NAE1, NEDD8-activating enzyme E1 regulatory subunit in Sus scrofa

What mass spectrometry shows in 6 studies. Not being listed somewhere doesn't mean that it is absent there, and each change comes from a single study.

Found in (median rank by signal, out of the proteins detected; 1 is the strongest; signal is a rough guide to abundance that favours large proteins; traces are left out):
  pituitary gland; no. 1200 of 6400 (1 study)
  pancreatic ductal organoids; no. 1500 of 8300 (1 study)
  pancreas; no. 2300 of 6900 (1 study)
  heart; no. 1600 of 2400 (1 study)
  peripheral blood mononuclear cells; no. 1900 of 2800 (1 study)
  lung lower lobe; no. 2100 of 3200 (1 study)